# lars2 (leucine--tRNA ligase) in Danio rerio

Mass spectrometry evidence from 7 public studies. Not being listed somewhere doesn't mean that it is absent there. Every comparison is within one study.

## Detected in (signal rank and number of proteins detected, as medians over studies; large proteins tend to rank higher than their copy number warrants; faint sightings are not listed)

- sperm [no. 1100 of 4700 (1 study)]
- ventricle [no. 2000 of 5000 (1 study)]
- atrium [no. 2000 of 5300 (1 study)]
- embryo [no. 3800 of 7700 (1 study)]
- liver [no. 3400 of 5200 (1 study)]
- larval trunk [no. 3700 of 5700 (1 study)]
- PAC2 cells [no. 3900 of 6400 (1 study)]
- larva [no. 4100 of 6000 (1 study)]